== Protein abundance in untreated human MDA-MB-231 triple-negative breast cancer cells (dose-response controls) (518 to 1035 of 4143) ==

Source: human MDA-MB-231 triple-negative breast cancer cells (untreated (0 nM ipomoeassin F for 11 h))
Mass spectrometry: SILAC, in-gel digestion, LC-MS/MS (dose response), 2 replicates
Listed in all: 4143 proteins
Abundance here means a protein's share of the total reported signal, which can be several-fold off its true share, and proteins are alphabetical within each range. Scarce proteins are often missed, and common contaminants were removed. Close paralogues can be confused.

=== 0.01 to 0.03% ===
gene	name
ABCE1	ATP-binding cassette sub-family E member 1
ABCF1	ATP-binding cassette sub-family F member 1
ACADVL	Very long-chain specific acyl-CoA dehydrogenase, mitochondrial
ACAT2	Acetyl-CoA acetyltransferase, cytosolic
ACO2	Aconitate hydratase, mitochondrial
ACOT7	Cytosolic acyl coenzyme A thioester hydrolase
ACSL4	Long-chain-fatty-acid--CoA ligase 4
ACTBL2	Beta-actin-like protein 2
ACTL6A	Actin-like protein 6A
ADK	Adenosine kinase
ADSL	Adenylosuccinate lyase
ADSS2	Adenylosuccinate synthetase isozyme 2
AHSA1	Activator of 90 kDa heat shock protein ATPase homolog 1
AIFM1	Apoptosis-inducing factor 1, mitochondrial
AIMP1	Aminoacyl tRNA synthase complex-interacting multifunctional protein 1
AK1	Adenylate kinase isoenzyme 1
AK2	Adenylate kinase 2, mitochondrial
AKR1B1	Aldo-keto reductase family 1 member B1
ALCAM	CD166 antigen
ANP32A	Acidic leucine-rich nuclear phosphoprotein 32 family member A
ANP32E	Acidic leucine-rich nuclear phosphoprotein 32 family member E
ANXA11	Annexin A11
AP2A1	AP-2 complex subunit alpha-1
APMAP	Adipocyte plasma membrane-associated protein
APRT	Adenine phosphoribosyltransferase
ARF1/ARF3	ADP-ribosylation factor 1
ARFIP1	Arfaptin-1
ARHGDIB	Rho GDP-dissociation inhibitor 2
ARPC3	Actin-related protein 2/3 complex subunit 3
ARPC4	Actin-related protein 2/3 complex subunit 4
ARPC5	Actin-related protein 2/3 complex subunit 5
ATAD3A	ATPase family AAA domain-containing protein 3A
ATL3	Atlastin-3
ATP1B1	Sodium/potassium-transporting ATPase subunit beta-1
ATP5PO	ATP synthase peripheral stalk subunit OSCP, mitochondrial
BLVRA	Biliverdin reductase A
BPNT1	3'(2'),5'-bisphosphate nucleotidase 1
BSG	Basigin
BUB3	Mitotic checkpoint protein BUB3
BZW1	eIF5-mimic protein 2
CAND1	Cullin-associated NEDD8-dissociated protein 1
CAPN1	Calpain-1 catalytic subunit
CARS1	Cysteine--tRNA ligase, cytoplasmic
CAST	Calpastatin
CAT	Catalase
CCAR2	Cell cycle and apoptosis regulator protein 2
CCDC124	Coiled-coil domain-containing protein 124
CD59	CD59 glycoprotein
CDV3	Protein CDV3 homolog
CFAP47	Cilia- and flagella-associated protein 47
CHCHD3	MICOS complex subunit MIC19
CHMP4B	Charged multivesicular body protein 4b
CHTOP	Chromatin target of PRMT1 protein
CKB	Creatine kinase B-type
CLTA	Clathrin light chain A
CLTB	Clathrin light chain B
CMPK1	UMP-CMP kinase
COPB2	Coatomer subunit beta'
COPE	Coatomer subunit epsilon
COPZ1	Coatomer subunit zeta-1
CORO1B	Coronin-1B
COX5A	Cytochrome c oxidase subunit 5A, mitochondrial
COX5B	Cytochrome c oxidase subunit 5B, mitochondrial
CPNE3	Copine-3
CPOX	Oxygen-dependent coproporphyrinogen-III oxidase, mitochondrial
CSDE1	Cold shock domain-containing protein E1
CSNK2A1/CSNK2A3	Casein kinase II subunit alpha
CSRP1	Cysteine and glycine-rich protein 1
CTNNA1	Catenin alpha-1
CTPS1	CTP synthase 1
CTTN	Src substrate cortactin
CUTA	Protein CutA
CYB5R3	NADH-cytochrome b5 reductase 3
CYRIB	CYFIP-related Rac1 interactor B
DBI	Acyl-CoA-binding protein
DBN1	Drebrin
DBNL	Drebrin-like protein
DCTN1	Dynactin subunit 1
DCTN2	Dynactin subunit 2
DDAH1	N(G),N(G)-dimethylarginine dimethylaminohydrolase 1
DDB1	DNA damage-binding protein 1
DDOST	Dolichyl-diphosphooligosaccharide--protein glycosyltransferase 48 kDa subunit
DDX1	ATP-dependent RNA helicase DDX1
DDX17	Probable ATP-dependent RNA helicase DDX17
DDX6	Probable ATP-dependent RNA helicase DDX6
DIABLO	Diablo IAP-binding mitochondrial protein
DLD	Dihydrolipoyl dehydrogenase, mitochondrial
DLST	Dihydrolipoyllysine-residue succinyltransferase component of 2-oxoglutarate dehydrogenase complex, mitochondrial
DNAJA1	DnaJ homolog subfamily A member 1
DNAJC7	DnaJ homolog subfamily C member 7
DNAJC9	DnaJ homolog subfamily C member 9
DNM2	Dynamin-2
DNMT1	DNA (cytosine-5)-methyltransferase 1
DPP3	Dipeptidyl peptidase 3
DTYMK	Thymidylate kinase
DYNC1I2	Cytoplasmic dynein 1 intermediate chain 2
DYNC1LI1	Cytoplasmic dynein 1 light intermediate chain 1
DYNLL1	Dynein light chain 1, cytoplasmic
DYNLRB1/DYNLRB2	Dynein light chain roadblock-type 1
ECHS1	Enoyl-CoA hydratase, mitochondrial
EDF1	Endothelial differentiation-related factor 1
EFTUD2	116 kDa U5 small nuclear ribonucleoprotein component
EGFR	Epidermal growth factor receptor
EHD4	EH domain-containing protein 4
EIF2B1	Translation initiation factor eIF2B subunit alpha
EIF2S2	Eukaryotic translation initiation factor 2 subunit 2
EIF2S3/EIF2S3B	Eukaryotic translation initiation factor 2 subunit 3
EIF3M	Eukaryotic translation initiation factor 3 subunit M
EIF4A2	Eukaryotic initiation factor 4A-II
EIF4B	Eukaryotic translation initiation factor 4B
EIF4E	Eukaryotic translation initiation factor 4E
EIF4G2	Eukaryotic translation initiation factor 4 gamma 2
EIF5B	Eukaryotic translation initiation factor 5B
ELOC	Elongin-C
EMD	Emerin
EPHA2	Ephrin type-A receptor 2
ERO1A	ERO1-like protein alpha
ESYT1	Extended synaptotagmin-1
ETFA	Electron transfer flavoprotein subunit alpha, mitochondrial
ETFB	Electron transfer flavoprotein subunit beta
EWSR1	RNA-binding protein EWS
FABP5	Fatty acid-binding protein 5
FAU	Ubiquitin-like FUBI-ribosomal protein eS30 fusion protein
FBL	rRNA 2'-O-methyltransferase fibrillarin
FKBP3	Peptidyl-prolyl cis-trans isomerase FKBP3
FSCN1	Fascin
FUBP1	Far upstream element-binding protein 1
GBE1	1,4-alpha-glucan-branching enzyme
GET3	ATPase GET3
GFPT1	Glutamine--fructose-6-phosphate aminotransferase [isomerizing] 1
GIPC1	PDZ domain-containing protein GIPC1
GLOD4	Glyoxalase domain-containing protein 4
GMFB	Glia maturation factor beta
GMPS	GMP synthase [glutamine-hydrolyzing]
GNB1	Guanine nucleotide-binding protein G(I)/G(S)/G(T) subunit beta-1
GRPEL1	GrpE protein homolog 1, mitochondrial
GSN	Gelsolin
GSS	Glutathione synthetase
GSTP1	Glutathione S-transferase P
H1-0	Histone H1.0
HADHB	Trifunctional enzyme subunit beta, mitochondrial
HDAC2	Histone deacetylase 2
HDLBP	Vigilin
HEBP1	Heme-binding protein 1
HK2	Hexokinase-2
HLA-A	HLA class I histocompatibility antigen, A alpha chain
HLA-B	HLA class I histocompatibility antigen, B alpha chain
HM13	Signal peptide peptidase
HNRNPA0	Heterogeneous nuclear ribonucleoprotein A0
HNRNPAB	Heterogeneous nuclear ribonucleoprotein A/B
HNRNPDL	Heterogeneous nuclear ribonucleoprotein D-like
HNRNPH2	Heterogeneous nuclear ribonucleoprotein H2
HNRNPUL1	Heterogeneous nuclear ribonucleoprotein U-like protein 1
HNRNPUL2	Heterogeneous nuclear ribonucleoprotein U-like protein 2
HP1BP3	Heterochromatin protein 1-binding protein 3
HPRT1	Hypoxanthine-guanine phosphoribosyltransferase
HSP90AB2P	Putative heat shock protein HSP 90-beta 2
HUWE1	E3 ubiquitin-protein ligase HUWE1
IARS1	Isoleucine--tRNA ligase, cytoplasmic
IKBIP	Inhibitor of nuclear factor kappa-B kinase-interacting protein
IMMT	MICOS complex subunit MIC60
IPO7	Importin-7
JPT1	Jupiter microtubule associated homolog 1
JPT2	Jupiter microtubule associated homolog 2
KIFC1	Kinesin-like protein KIFC1
LARS1	Leucine--tRNA ligase, cytoplasmic
LIMA1	LIM domain and actin-binding protein 1
LMAN1	Protein ERGIC-53
LRRC47	Leucine-rich repeat-containing protein 47
LUC7L2	Putative RNA-binding protein Luc7-like 2
MARS1	Methionine--tRNA ligase, cytoplasmic
MAT2B	Methionine adenosyltransferase 2 subunit beta
MBOAT7	Membrane-bound acylglycerophosphatidylinositol O-acyltransferase MBOAT7
MCM3	DNA replication licensing factor MCM3
MKI67	Proliferation marker protein Ki-67
MRPL12	Large ribosomal subunit protein bL12m
MRPL27	Large ribosomal subunit protein bL27m
MT-CO2	Cytochrome c oxidase subunit 2
MTA2	Metastasis-associated protein MTA2
MTDH	Protein LYRIC
MTPN	Myotrophin
MYO1C	Unconventional myosin-Ic
NAA15	N-alpha-acetyltransferase 15, NatA auxiliary subunit
NAPA	Alpha-soluble NSF attachment protein
NARS1	Asparagine--tRNA ligase, cytoplasmic
NASP	Nuclear autoantigenic sperm protein
NCEH1	Neutral cholesterol ester hydrolase 1
NHERF1	Na(+)/H(+) exchange regulatory cofactor NHE-RF1
NME1	Nucleoside diphosphate kinase A
NOP58	Nucleolar protein 58
NPC2	NPC intracellular cholesterol transporter 2
NSF	Vesicle-fusing ATPase
NUDT21	Cleavage and polyadenylation specificity factor subunit 5
OGDH	2-oxoglutarate dehydrogenase complex component E1
OTUB1	Ubiquitin thioesterase OTUB1
PABPC4	Polyadenylate-binding protein 4
PAFAH1B2	Platelet-activating factor acetylhydrolase IB subunit alpha2
PAFAH1B3	Platelet-activating factor acetylhydrolase IB subunit alpha1
PAWR	PRKC apoptosis WT1 regulator protein
PBDC1	Protein PBDC1
PC	Pyruvate carboxylase, mitochondrial
PCMT1	Protein-L-isoaspartate(D-aspartate) O-methyltransferase
PDAP1	28 kDa heat- and acid-stable phosphoprotein
PDHB	Pyruvate dehydrogenase E1 component subunit beta, mitochondrial
PDLIM7	PDZ and LIM domain protein 7
PFDN1	Prefoldin subunit 1
PITPNB	Phosphatidylinositol transfer protein beta isoform
PPIL1	Peptidyl-prolyl cis-trans isomerase-like 1
PPM1G	Protein phosphatase 1G
PPP1CB	Serine/threonine-protein phosphatase PP1-beta catalytic subunit
PPP2CB	Serine/threonine-protein phosphatase 2A catalytic subunit beta isoform
PRDX4	Peroxiredoxin-4
PRKAR1A	cAMP-dependent protein kinase type I-alpha regulatory subunit
PRKAR2A	cAMP-dependent protein kinase type II-alpha regulatory subunit
PSAP	Prosaposin
PSMA2	Proteasome subunit alpha type-2
PSMB2	Proteasome subunit beta type-2
PSMB7	Proteasome subunit beta type-7
PSMD12	26S proteasome non-ATPase regulatory subunit 12
PSMD14	26S proteasome non-ATPase regulatory subunit 14
PSMD4	26S proteasome non-ATPase regulatory subunit 4
PSMD5	26S proteasome non-ATPase regulatory subunit 5
PSMD6	26S proteasome non-ATPase regulatory subunit 6
PSMD7	26S proteasome non-ATPase regulatory subunit 7
PSMD9	26S proteasome non-ATPase regulatory subunit 9
PSME3	Proteasome activator complex subunit 3
PSPC1	Paraspeckle component 1
PTGES3	Prostaglandin E synthase 3
PTPN1	Tyrosine-protein phosphatase non-receptor type 1
PTPN11	Tyrosine-protein phosphatase non-receptor type 11
PUF60	Poly(U)-binding-splicing factor PUF60
PYGL	Glycogen phosphorylase, liver form
RAB18	Ras-related protein Rab-18
RAB2A	Ras-related protein Rab-2A
RAB5A	Ras-related protein Rab-5A
RAB5C	Ras-related protein Rab-5C
RAD23B	UV excision repair protein RAD23 homolog B
RALA	Ras-related protein Ral-A
RALY	RNA-binding protein Raly
RANGAP1	Ran GTPase-activating protein 1
RAP1B/RAP1BL	Ras-related protein Rap-1b
RB1CC1	RB1-inducible coiled-coil protein 1
RBBP4	Histone-binding protein RBBP4
RBBP7	Histone-binding protein RBBP7
RBM14	RNA-binding protein 14
RBM39	RNA-binding protein 39
RBM8A	RNA-binding protein 8A
RCC1	Regulator of chromosome condensation
RDX	Radixin
REEP5	Receptor expression-enhancing protein 5
RNPEP	Aminopeptidase B
RPA1	Replication protein A 70 kDa DNA-binding subunit
RPL18A	Large ribosomal subunit protein eL20
RPS23	Small ribosomal subunit protein uS12
RPS24	Small ribosomal subunit protein eS24
RPS27	Small ribosomal subunit protein eS27
RPS7	Small ribosomal subunit protein eS7
RSL1D1	Ribosomal L1 domain-containing protein 1
RTCB	RNA-splicing ligase RtcB homolog
RTRAF	RNA transcription, translation and transport factor protein
SAR1A	Small COPII coat GTPase SAR1A
SBDS	Ribosome maturation protein SBDS
SDHA	Succinate dehydrogenase [ubiquinone] flavoprotein subunit, mitochondrial
SERPINB9	Serpin B9
SF1	Splicing factor 1
SF3A1	Splicing factor 3A subunit 1
SF3A3	Splicing factor 3A subunit 3
SF3B1	Splicing factor 3B subunit 1
SFXN1	Sideroflexin-1
SH3BGRL	Adapter SH3BGRL
SLC1A5	Neutral amino acid transporter B(0)
SLC25A24	Mitochondrial adenyl nucleotide antiporter SLC25A24
SLC2A1	Solute carrier family 2, facilitated glucose transporter member 1
SLIRP	SRA stem-loop-interacting RNA-binding protein, mitochondrial
SMC1A	Structural maintenance of chromosomes protein 1A
SNRNP200	U5 small nuclear ribonucleoprotein 200 kDa helicase
SNRNP70	U1 small nuclear ribonucleoprotein 70 kDa
SNRPA	U1 small nuclear ribonucleoprotein A
SNRPA1	U2 small nuclear ribonucleoprotein A'
SNRPB/SNRPN	Small nuclear ribonucleoprotein-associated proteins B and B'
SNU13	NHP2-like protein 1
SNX2	Sorting nexin-2
SOD1	Superoxide dismutase [Cu-Zn]
SQOR	Sulfide:quinone oxidoreductase, mitochondrial
SQSTM1	Sequestosome-1
SRI	Sorcin
SRM	Spermidine synthase
SRP14	Signal recognition particle 14 kDa protein
SRPRB	Signal recognition particle receptor subunit beta
SRSF2	Serine/arginine-rich splicing factor 2
SRSF6	Serine/arginine-rich splicing factor 6
SRSF7	Serine/arginine-rich splicing factor 7
SSR4	Translocon-associated protein subunit delta
SSRP1	FACT complex subunit SSRP1
ST13/ST13P5/ST13P4	Hsc70-interacting protein
STOML2	Stomatin-like protein 2, mitochondrial
STRAP	Serine-threonine kinase receptor-associated protein
SUCLG2	Succinate--CoA ligase [GDP-forming] subunit beta, mitochondrial
SUGT1	Protein SGT1 homolog
SUPT16H	FACT complex subunit SPT16
TARDBP	TAR DNA-binding protein 43
TBCB	Tubulin-folding cofactor B
TFAM	Transcription factor A, mitochondrial
TFG	Protein TFG
THRAP3	Thyroid hormone receptor-associated protein 3
TIMM44	Mitochondrial import inner membrane translocase subunit TIM44
TMED10	Transmembrane emp24 domain-containing protein 10
TMEM109	Voltage-gated monoatomic cation channel TMEM109
TMOD3	Tropomodulin-3
TMX1	Thioredoxin-related transmembrane protein 1
TNPO1	Transportin-1
TOMM34	Mitochondrial import receptor subunit TOM34
TOMM70	Mitochondrial import receptor subunit TOM70
TOP1	DNA topoisomerase 1
TOP2A	DNA topoisomerase 2-alpha
TPM2	Tropomyosin beta chain
TRAP1	Heat shock protein 75 kDa, mitochondrial
TRIM3	Tripartite motif-containing protein 3
TUBB3	Tubulin beta-3 chain
TXLNA	Alpha-taxilin
TXNDC17	Thioredoxin domain-containing protein 17
TXNL1	Thioredoxin-like protein 1
U2AF2	Splicing factor U2AF 65 kDa subunit
UAP1	UDP-N-acetylhexosamine pyrophosphorylase
UBE2I	SUMO-conjugating enzyme UBC9
UBE2K	Ubiquitin-conjugating enzyme E2 K
UBE2M	NEDD8-conjugating enzyme Ubc12
UBE2V1	Ubiquitin-conjugating enzyme E2 variant 1
UGDH	UDP-glucose 6-dehydrogenase
UPF1	Regulator of nonsense transcripts 1
UQCRC1	Cytochrome b-c1 complex subunit 1, mitochondrial
USO1	General vesicular transport factor p115
USP5	Ubiquitin carboxyl-terminal hydrolase 5
VAMP3	Vesicle-associated membrane protein 3
VAPB	Vesicle-associated membrane protein-associated protein B/C
VASP	Vasodilator-stimulated phosphoprotein
VBP1	Prefoldin subunit 3
VDAC3	Non-selective voltage-gated ion channel VDAC3
VPS35	Vacuolar protein sorting-associated protein 35
XPO1	Exportin-1
ZYX	Zyxin

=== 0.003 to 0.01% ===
gene name	name
ABCF2	ATP-binding cassette sub-family F member 2
ACADM	Medium-chain specific acyl-CoA dehydrogenase, mitochondrial
ADGRE5	Adhesion G protein-coupled receptor E5
ADPRS	ADP-ribosylhydrolase ARH3
AGR2	Anterior gradient protein 2 homolog
AIP	AH receptor-interacting protein
AKR7A2	Aflatoxin B1 aldehyde reductase member 2
ALDH18A1	Delta-1-pyrroline-5-carboxylate synthase
ALDH2	Aldehyde dehydrogenase, mitochondrial
ANXA4	Annexin A4
AP1M1	AP-1 complex subunit mu-1
API5	Apoptosis inhibitor 5
ARF6	ADP-ribosylation factor 6
ARPC1B	Actin-related protein 2/3 complex subunit 1B
ATP2B1	Plasma membrane calcium-transporting ATPase 1
ATP5PD	ATP synthase peripheral stalk subunit d, mitochondrial
ATP6V1A	V-type proton ATPase catalytic subunit A
ATP6V1B2	V-type proton ATPase subunit B, brain isoform
ATXN10	Ataxin-10
BAG2	BAG family molecular chaperone regulator 2
BANF1	Barrier-to-autointegration factor
BAX	Apoptosis regulator BAX
BLVRB	Flavin reductase (NADPH)
BZW2	eIF5-mimic protein 1
CD2AP	CD2-associated protein
CD55	Complement decay-accelerating factor
CENPF	Centromere protein F
CFL2	Cofilin-2
CHP1	Calcineurin B homologous protein 1
CLINT1	Clathrin interactor 1
CNP	2',3'-cyclic-nucleotide 3'-phosphodiesterase
COLGALT1	Procollagen galactosyltransferase 1
COPS4	COP9 signalosome complex subunit 4
COTL1	Coactosin-like protein
CRK	Adapter molecule crk
CTSZ	Cathepsin Z
CYB5A	Cytochrome b5
CYCS	Cytochrome c
DAZAP1	DAZ-associated protein 1
DDAH2	Putative hydrolase DDAH2
DDX39B	Spliceosome RNA helicase DDX39B
DENR	Density-regulated protein
DIAPH1	Protein diaphanous homolog 1
DLAT	Dihydrolipoyllysine-residue acetyltransferase component of pyruvate dehydrogenase complex, mitochondrial
DNAJA2	DnaJ homolog subfamily A member 2
DYNC1LI2	Cytoplasmic dynein 1 light intermediate chain 2
EBNA1BP2	Probable rRNA-processing protein EBP2
ECH1	Delta(3,5)-Delta(2,4)-dienoyl-CoA isomerase, mitochondrial
EEA1	Early endosome antigen 1
EEF1E1	Eukaryotic translation elongation factor 1 epsilon-1
EIF1	Eukaryotic translation initiation factor 1
EIF2A	Eukaryotic translation initiation factor 2A
EIF2B3	Translation initiation factor eIF2B subunit gamma
EIF3J	Eukaryotic translation initiation factor 3 subunit J
EIF3K	Eukaryotic translation initiation factor 3 subunit K
EPB41L2	Band 4.1-like protein 2
ERLIN2	Erlin-2
EXOC5	Exocyst complex component 5
FARSB	Phenylalanine--tRNA ligase beta subunit
FN1	Fibronectin
GCN1	Stalled ribosome sensor GCN1
GGCT	Gamma-glutamylcyclotransferase
GLRX3	Glutaredoxin-3
GRB2	Growth factor receptor-bound protein 2
GRHPR	Glyoxylate reductase/hydroxypyruvate reductase
GSTK1	Glutathione S-transferase kappa 1
GSTM3	Glutathione S-transferase Mu 3
GTPBP4	GTP-binding protein 4
HINT2	Adenosine 5'-monophosphoramidase HINT2
HMGN2	Non-histone chromosomal protein HMG-17
HMOX2	Heme oxygenase 2
HPCAL1/HPCA	Hippocalcin-like protein 1
HSD17B12	Very-long-chain 3-oxoacyl-CoA reductase
HSD17B4	Peroxisomal multifunctional enzyme type 2
IARS2	Isoleucine--tRNA ligase, mitochondrial
KLC1	Kinesin light chain 1
KLC2	Kinesin light chain 2
LEMD2	LEM domain-containing protein 2
LMAN2	Vesicular integral-membrane protein VIP36
LMO7	LIM domain only protein 7
LYAR	Cell growth-regulating nucleolar protein
MANF	Mesencephalic astrocyte-derived neurotrophic factor
MAP2K2	Dual specificity mitogen-activated protein kinase kinase 2
MAPK1	Mitogen-activated protein kinase 1
MAPK14	Mitogen-activated protein kinase 14
MCM2	DNA replication licensing factor MCM2
MCM6	DNA replication licensing factor MCM6
MCM7	DNA replication licensing factor MCM7
MCTS1	Malignant T-cell-amplified sequence 1
MRTO4	mRNA turnover protein 4 homolog
MTCH2	Mitochondrial carrier homolog 2
MVP	Major vault protein
MYDGF	Myeloid-derived growth factor
NAPG	Gamma-soluble NSF attachment protein
NDRG1	Protein NDRG1
NDUFAF2	NADH dehydrogenase [ubiquinone] 1 alpha subcomplex assembly factor 2
NDUFS1	NADH-ubiquinone oxidoreductase 75 kDa subunit, mitochondrial
NEDD8	Ubiquitin-like protein NEDD8
NOLC1	Nucleolar and coiled-body phosphoprotein 1
NUCB1	Nucleobindin-1
NUMA1	Nuclear mitotic apparatus protein 1
OXSR1	Serine/threonine-protein kinase OSR1
PAPSS1	Bifunctional 3'-phosphoadenosine 5'-phosphosulfate synthase 1
PCNP	PEST proteolytic signal-containing nuclear protein
PDHA1	Pyruvate dehydrogenase E1 component subunit alpha, somatic form, mitochondrial
PFDN6	Prefoldin subunit 6
PGM2	Phosphopentomutase
PGRMC1	Membrane-associated progesterone receptor component 1
PHGDH	D-3-phosphoglycerate dehydrogenase
POC1B	POC1 centriolar protein homolog B
PPP1R12A	Protein phosphatase 1 regulatory subunit 12A
PPP3CA	Protein phosphatase 3 catalytic subunit alpha
PRMT1	Protein arginine N-methyltransferase 1
PRMT5	Protein arginine N-methyltransferase 5
PRPF4	U4/U6 small nuclear ribonucleoprotein Prp4
PSMB3	Proteasome subunit beta type-3
PSMB8	Proteasome subunit beta type-8
PTMS	Parathymosin
PXN	Paxillin
PYCR1	Pyrroline-5-carboxylate reductase 1, mitochondrial
PYCR2	Pyrroline-5-carboxylate reductase 2
RAC2	Ras-related C3 botulinum toxin substrate 2
RAE1	mRNA export factor RAE1
RBM25	RNA-binding protein 25
RBM3	RNA-binding protein 3
RCC2	Protein RCC2
RDH11	Retinol dehydrogenase 11
REXO2	Oligoribonuclease, mitochondrial
RFC4	Replication factor C subunit 4
RGS10	Regulator of G-protein signaling 10
RHOG	Rho-related GTP-binding protein RhoG
RRM2	Ribonucleoside-diphosphate reductase subunit M2
S100A16	Protein S100-A16
SAFB2	Scaffold attachment factor B2
SCCPDH	Saccharopine dehydrogenase-like oxidoreductase
SCRN1	Secernin-1
SDHB	Succinate dehydrogenase [ubiquinone] iron-sulfur subunit, mitochondrial
SEC23A	Protein transport protein Sec23A
SEC24C	Protein transport protein Sec24C
SEC61B	Protein transport protein Sec61 subunit beta
SFXN3	Sideroflexin-3
SGTA	Small glutamine-rich tetratricopeptide repeat-containing protein alpha
SLC25A11	Mitochondrial 2-oxoglutarate/malate carrier protein
SLC25A6	ADP/ATP translocase 3
SMC2	Structural maintenance of chromosomes protein 2
SMC4	Structural maintenance of chromosomes protein 4
SNRPD1	Small nuclear ribonucleoprotein Sm D1
SNX3	Sorting nexin-3
SORD	Sorbitol dehydrogenase
SPR	Sepiapterin reductase
SRP68	Signal recognition particle subunit SRP68
STAU1	Double-stranded RNA-binding protein Staufen homolog 1
SWAP70	Switch-associated protein 70
TECR	Very-long-chain enoyl-CoA reductase
TES	Testin
TJP2	Tight junction protein 2
TMED9	Transmembrane emp24 domain-containing protein 9
TPR	Nucleoprotein TPR
TRIM4	E3 ubiquitin-protein ligase TRIM4
TRIP10	Cdc42-interacting protein 4
TRIR	Telomerase RNA component interacting RNase
TSG101	Tumor susceptibility gene 101 protein
TSN	Translin
TWF2	Twinfilin-2
TYMS	Thymidylate synthase
UBA6	Ubiquitin-like modifier-activating enzyme 6
UBAP2L	Ubiquitin-associated protein 2-like
UBE2L3/UBE2L5	Ubiquitin-conjugating enzyme E2 L3
UBQLN1	Ubiquilin-1
UFD1	Ubiquitin recognition factor in ER-associated degradation protein 1
UROD	Uroporphyrinogen decarboxylase
VAMP8	Vesicle-associated membrane protein 8
VPS26A	Vacuolar protein sorting-associated protein 26A
WDR43	WD repeat-containing protein 43
XRN2	5'-3' exoribonuclease 2
YBX3	Y-box-binding protein 3
ZNF185	Zinc finger protein 185